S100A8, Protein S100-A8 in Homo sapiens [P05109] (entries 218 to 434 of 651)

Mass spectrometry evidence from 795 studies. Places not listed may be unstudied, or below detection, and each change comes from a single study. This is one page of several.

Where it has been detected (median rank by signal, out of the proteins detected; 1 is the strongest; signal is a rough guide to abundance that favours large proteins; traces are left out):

- bile — rank 510 of 2000 (2 studies, 480 to 540)
- PC-3 cells — rank 940 of 6400 (3 studies, 770 to 3300)
- Burkitt lymphoma tumor — rank 830 of 4900 (1 study)
- blood plasma — rank 230 of 390 (22 studies, middle half 180 to 340)
- SK-BR-3 cells — rank 900 of 5600 (3 studies, 370 to 2600)
- breast tumor — rank 680 of 3200 (7 studies, 120 to 2300)
- right ventricle myocardium — rank 620 of 2600 (1 study)
- spleen — rank 700 of 3200 (1 study)
- aqueous humor — rank 350 of 780 (5 studies, 79 to 460)
- inner foreskin — rank 300 of 580 (1 study)
- BT-20 cells — rank 980 of 6000 (2 studies, 95 to 1900)
- iPSC-derived macrophages — rank 930 of 5300 (3 studies, 630 to 2300)
- left atrium — rank 930 of 5300 (1 study)
- embryo — rank 460 of 1200 (1 study)
- left ventricle — rank 930 of 4700 (4 studies, 560 to 1900)
- frontal cortex — rank 880 of 4100 (3 studies, 470 to 1100)
- MUTZ-3 cells — rank 900 of 4200 (1 study)
- maternal-fetal contact region — rank 480 of 1200 (1 study)
- anterior lens capsule — rank 1000 of 5500 (1 study)
- CD8+ T cells — rank 710 of 2600 (3 studies, 610 to 1000)
- microglia — rank 1200 of 7200 (1 study)
- OCI-AML2 cells — rank 1000 of 5200 (2 studies, 620 to 1500)
- ventricular zone — rank 730 of 2600 (1 study)
- urothelial tumoroids — rank 890 of 3800 (1 study)
- cardiac fibroblasts — rank 920 of 3900 (1 study)
- chorionic villi — rank 570 of 1500 (1 study)
- synovial fibroblasts — rank 690 of 2200 (1 study)
- left ventricle myocardium — rank 780 of 2700 (3 studies, 280 to 1100)
- placental villi (Homo sapiens with Zika virus) — rank 870 of 3200 (1 study)
- right atrium — rank 1100 of 5200 (2 studies, 760 to 1500)
- T-REx-293 cells — rank 1200 of 5200 (1 study)
- melanoma tumor — rank 840 of 2700 (1 study)
- MDA-MB-436 cells — rank 660 of 1600 (1 study)
- placental villi — rank 930 of 3200 (1 study)
- HaCaT cells — rank 900 of 3000 (4 studies, 170 to 4500)
- AML cells — rank 1300 of 6000 (3 studies, 17 to 3900)
- occipital artery — rank 1100 of 4200 (1 study)
- HPDE cells — rank 840 of 2500 (1 study)
- adrenal gland — rank 1400 of 6900 (2 studies, 900 to 1900)
- thyroid gland — rank 1100 of 4100 (2 studies, 760 to 1400)
- kidney — rank 950 of 3100 (8 studies, middle half 710 to 1400)
- H1944 cells — rank 890 of 2700 (1 study)
- ascending colon — rank 820 of 2300 (1 study)
- mitral valve — rank 760 of 1900 (2 studies, 450 to 1100)
- tumor — rank 1400 of 6200 (1 study)
- myoblasts — rank 1100 of 3400 (1 study)
- synovial membrane — rank 1500 of 7000 (1 study)
- urothelial tumor cells — rank 1100 of 3700 (1 study)
- iPSC-derived astrocytes (Homo sapiens with JC polyomavirus) — rank 1600 of 7600 (1 study)
- terminal ileum — rank 720 of 1500 (1 study)
- breast — rank 1200 of 4200 (4 studies, 470 to 1700)
- right atrial appendage — rank 1200 of 3900 (1 study)
- colon goblet cells — rank 1600 of 6800 (1 study)
- colon mucosa — rank 1200 of 3700 (4 studies, 670 to 1900)
- endometrium — rank 1200 of 4000 (1 study)
- meninges — rank 1000 of 2800 (2 studies, 420 to 1600)
- left atrial appendage — rank 900 of 2200 (1 study)
- bone marrow reticulocytes — rank 810 of 1700 (1 study)
- heart left ventricle — rank 1500 of 5500 (3 studies, 1400 to 1500)
- sural nerve — rank 600 of 920 (1 study)
- kidney cortex — rank 1400 of 4600 (2 studies, 1200 to 1500)
- OKF6/TERT1 cells — rank 1300 of 4100 (1 study)
- brain — rank 1400 of 5100 (3 studies, 690 to 2000)
- trigeminal ganglion — rank 970 of 2300 (1 study)
- OCI-AML3 cells — rank 1500 of 5100 (2 studies, 1300 to 1600)
- pancreatic β-like cell spheroids — rank 1000 of 2400 (1 study)
- lung airway cells — rank 810 of 1500 (1 study)
- pancreas — rank 1300 of 3600 (6 studies, 1000 to 2900)
- tumor-associated macrophages — rank 1500 of 4700 (2 studies, 260 to 2700)
- CD4+ T cells — rank 820 of 1500 (2 studies, 78 to 1600)
- interventricular septum — rank 1600 of 5400 (1 study)
- HepaRG cells — rank 1000 of 2200 (2 studies, 820 to 1200)
- Hs68 cells — rank 750 of 1200 (1 study)
- jejunal enterocytes — rank 1700 of 6200 (1 study)
- mammary epithelial and breast cancer cell lines — rank 1500 of 4300 (1 study)
- cerebellar cortex — rank 910 of 1500 (1 study)
- MDA-MB-415 cells — rank 1500 of 4000 (1 study)
- skeletal muscle — rank 1100 of 2300 (12 studies, middle half 700 to 1700)
- epidermal keratinocytes — rank 1200 of 2600 (2 studies, 740 to 1700)
- keratinocytes — rank 1600 of 4300 (3 studies, 1500 to 2500)
- pericytes (Homo sapiens with Human immunodeficiency virus 1 with Severe acute respiratory syndrome coronavirus 2) — rank 1900 of 6500 (1 study)
- memory T cells — rank 1800 of 5500 (1 study)
- hepatocytes — rank 1500 of 3500 (5 studies, 730 to 2300)
- hepatocyte spheroids — rank 1500 of 3700 (1 study)
- PL-21 cells — rank 1900 of 5700 (1 study)
- astrocytes (Homo sapiens with Human immunodeficiency virus 1 with Severe acute respiratory syndrome coronavirus 2) — rank 1900 of 5600 (1 study)
- placenta — rank 1000 of 1600 (3 studies, 910 to 1500)
- H4 neuroglioma cells — rank 1600 of 3500 (1 study)
- MCF-7 cells — rank 2300 of 7800 (7 studies, 1300 to 4500)
- 3D bone model — rank 1500 of 3300 (1 study)
- T cells — rank 1700 of 3900 (4 studies, 250 to 2300)
- temporal artery — rank 1700 of 4200 (1 study)
- meningioma — rank 1200 of 2100 (1 study)
- medulloblastoma — rank 2400 of 8200 (1 study)
- pancreatic islets — rank 2300 of 6900 (1 study)
- medulloblastoma tumor — rank 2500 of 8300 (1 study)
- muscle-tendon tissue — rank 1500 of 3000 (1 study)
- cardiac organoids — rank 1900 of 5000 (2 studies, 1600 to 2300)
- SIG-M5 cells — rank 2100 of 5800 (1 study)
- substantia nigra — rank 2000 of 5000 (2 studies, 770 to 3100)
- H441 cells — rank 2400 of 7600 (1 study)
- MV4-11 cells — rank 2100 of 5500 (4 studies, 240 to 4400)
- myotubes — rank 2000 of 4800 (1 study)
- cortical plate — rank 1400 of 2600 (1 study)
- high-grade glioma — rank 1700 of 3500 (2 studies, 1300 to 2000)
- appendix — rank 1300 of 2000 (1 study)
- 22Rv1 cells — rank 2300 of 6100 (2 studies, 78 to 4500)
- astrocytes (Homo sapiens with Severe acute respiratory syndrome coronavirus 2) — rank 2200 of 5600 (1 study)
- brain organoids (Homo sapiens with Oropouche virus) — rank 2100 of 5200 (1 study)
- pericytes (Homo sapiens with Severe acute respiratory syndrome coronavirus 2) — rank 2400 of 6500 (1 study)
- aortic valve — rank 1900 of 3800 (1 study)
- kidney tubulointerstitium — rank 2500 of 6800 (1 study)
- pancreatic duct-like organoids — rank 2200 of 5200 (2 studies, 350 to 4100)
- paraganglioma — rank 1900 of 3500 (1 study)
- platelets — rank 1900 of 3300 (4 studies, 510 to 2100)
- induced regulatory T cells — rank 1900 of 3500 (1 study)
- coronary artery smooth muscle cells — rank 2100 of 4000 (1 study)
- jejunal mucosa — rank 2700 of 6400 (1 study)
- white matter — rank 2300 of 4700 (2 studies, 800 to 3800)
- dermal fibroblasts — rank 2400 of 5000 (3 studies, 1700 to 3200)
- CD8+ T cell clones — rank 1800 of 2800 (1 study)
- cerebral cortex — rank 2600 of 5500 (5 studies, 1500 to 4300)
- IMR-90 cells — rank 3100 of 7500 (1 study)
- hippocampus — rank 2300 of 4100 (2 studies, 2100 to 2500)
- induced neurons — rank 2900 of 6500 (2 studies, 2200 to 3700)
- OE19 cells — rank 2100 of 3200 (1 study)
- U937 cells — rank 2600 of 5100 (2 studies, 1300 to 3900)
- JSQ-3 cells — rank 2100 of 3300 (1 study)
- LS1034 cells — rank 3300 of 7900 (1 study)
- astrocytes — rank 2800 of 5600 (1 study)
- blood platelets — rank 2200 of 3200 (3 studies, 450 to 2200)
- TEX cells — rank 3200 of 6800 (1 study)
- colon organoids — rank 2800 of 5400 (2 studies, 2300 to 3400)
- THP-1 cells (Homo sapiens with Mycobacterium marinum) — rank 2100 of 3100 (1 study)
- NCI-H1568 cells — rank 3300 of 7200 (1 study)
- pheochromocytoma cells — rank 2400 of 3600 (1 study)
- premotor cortex — rank 2400 of 3700 (1 study)
- SCC61 cells — rank 2300 of 3300 (1 study)
- brainstem — rank 2600 of 4000 (1 study)
- dermal lymphatic endothelial cells — rank 2800 of 4600 (1 study)
- pericytes — rank 3300 of 6500 (1 study)
- stem cell-derived cardiomyocyte aggregates — rank 2600 of 4000 (1 study)
- kidney tubules — rank 3000 of 5000 (1 study)
- testis — rank 3200 of 5700 (1 study)
- thoracic aorta — rank 3600 of 6800 (1 study)
- N/TERT keratinocytes — rank 3000 of 4700 (1 study)
- Calu-3 cells (Homo sapiens with Severe acute respiratory syndrome coronavirus 2) — rank 3800 of 7400 (1 study)
- cortical organoids — rank 3200 of 4800 (1 study)
- MDA-MB-231 cells — rank 3400 of 5700 (3 studies, 3000 to 3900)
- SUM159PT cells — rank 3500 of 5600 (1 study)
- DKFZ-BT66 cells — rank 3600 of 5700 (1 study)
- glioma stem cells — rank 4000 of 7000 (1 study)
- Huh7 cells (Homo sapiens with Severe acute respiratory syndrome coronavirus 2) — rank 4200 of 7600 (1 study)
- prefrontal cortex — rank 4500 of 8500 (1 study)
- BT-549 cells — rank 4100 of 7000 (1 study)
- T47D cells — rank 3700 of 5600 (3 studies, 100 to 3900)
- Caco-2 cells — rank 4300 of 7400 (1 study)
- fibroblasts — rank 4400 of 7600 (1 study)
- temporal cortex — rank 3700 of 5300 (1 study)
- 293T cells — rank 4500 of 7600 (1 study)
- Caco-2 cells (Homo sapiens with Severe acute respiratory syndrome coronavirus 2) — rank 4500 of 7400 (1 study)
- pancreatic neuroendocrine neoplasm — rank 4400 of 7000 (1 study)
- GP2d cells — rank 4300 of 6700 (1 study)
- gastric cancer cell lines — rank 4600 of 7500 (1 study)
- luminal progenitor cells — rank 4100 of 5800 (1 study)
- Huh7 cells — rank 4600 of 7600 (1 study)
- MCF7 and T47D cells — rank 4700 of 7400 (1 study)
- MEL202 R625G-DEG cells — rank 4900 of 7900 (1 study)
- 293T cells (Homo sapiens with Severe acute respiratory syndrome coronavirus 2) — rank 4900 of 7600 (1 study)
- HCT116 cells — rank 4800 of 7400 (1 study)
- Calu-3 cells — rank 4800 of 7400 (1 study)
- lentoid bodies — rank 5200 of 8700 (1 study)

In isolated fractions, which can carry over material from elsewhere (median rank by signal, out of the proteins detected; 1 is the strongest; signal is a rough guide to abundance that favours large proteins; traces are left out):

- PLB-985 cells, extracellular vesicles (Homo sapiens with Aspergillus fumigatus) — rank 2 of 1500 (1 study)
- PLB-985 cells, extracellular vesicles — rank 4 of 1500 (1 study)
- salivary pellicle, pellicle — rank 3 of 450 (1 study)
- lung, soluble fraction — rank 9 of 2300 (1 study)
- neutrophils, neutrophil extracellular traps — rank 8 of 400 (2 studies, 5 to 11)
- dental calculus, insoluble fraction (microbial community with Homo sapiens) — rank 7 of 290 (1 study)
- neutrophils, cytosol — rank 14 of 980 (2 studies, 2 to 26)
- HBEC34-KT cells, culture medium — rank 34 of 5000 (1 study)
- salivary pellicle, 3-min pellicle — rank 10 of 350 (1 study)
- neutrophils, culture medium — rank 4 of 45 (1 study)
- THP-1 cells, culture medium — rank 29 of 2000 (1 study)
- HL-60 cells, culture medium — rank 7 of 110 (1 study)
- bronchial epithelial cells, mucus — rank 48 of 4000 (1 study)
- MCF10A cells, extracellular vesicles — rank 40 of 1300 (2 studies, 8 to 72)
- colorectal cancer organoids, culture medium — rank 69 of 3700 (1 study)
- saliva, extracellular vesicles — rank 31 of 660 (3 studies, 24 to 57)
- lung, insoluble fraction — rank 55 of 1400 (1 study)
- nasal epithelial cells, mucus — rank 100 of 4000 (1 study)
- appendix, lysosome-enriched fraction — rank 79 of 2100 (1 study)
- monocyte-derived macrophages, cell surface — rank 53 of 890 (1 study)
- spinal microtissues, culture medium — rank 52 of 830 (1 study)
- bronchoalveolar lavage fluid, depleted of abundant proteins — rank 66 of 1200 (2 studies, 57 to 74)
- K562 cells, SMA-resistant membranes — rank 51 of 710 (1 study)
- monocyte-derived macrophages, culture medium — rank 72 of 930 (1 study)
- stromal vascular fraction, extracellular vesicles — rank 54 of 390 (1 study)
- circulating angiogenic cells, culture medium — rank 91 of 1100 (1 study)
- RL95-2 cells, extracellular vesicles — rank 110 of 1400 (1 study)
- urine, extracellular vesicles — rank 110 of 1500 (9 studies, middle half 65 to 130)
- wound fluid, peptide fraction (<30 kDa filtrate) — rank 89 of 840 (1 study)
- kidney machine perfusate, depleted of abundant proteins — rank 82 of 600 (1 study)
- bone marrow, extracellular vesicles — rank 110 of 950 (1 study)
- musculoskeletal amyloidoma, Congo red-positive regions — rank 57 of 260 (1 study)
- MDA-MB-231 cells, cell surface — rank 78 of 450 (1 study)
- HL-60 cells, SMA-resistant membranes — rank 140 of 1400 (1 study)
- skin, amyloid fibril extract — rank 170 of 1900 (1 study)
- SW480 cells, culture medium — rank 290 of 5100 (1 study)
- blood plasma, extracellular vesicles — rank 110 of 700 (4 studies, 38 to 260)
- liver, low-speed pellet — rank 250 of 3600 (1 study)
- ascites, depleted of abundant proteins — rank 96 of 420 (1 study)
- red blood cells, membrane vesicles — rank 96 of 410 (1 study)
- MDA-MB-468 cells, culture medium — rank 250 of 2400 (1 study)
- leukocyte- and platelet-rich fibrin, culture medium — rank 160 of 900 (1 study)
- hemodialysis filter membrane eluate, eluate — rank 170 of 1000 (1 study)
- prefrontal cortex, small extracellular vesicles — rank 120 of 510 (1 study)
- liver, RIPA-soluble fraction — rank 260 of 2200 (1 study)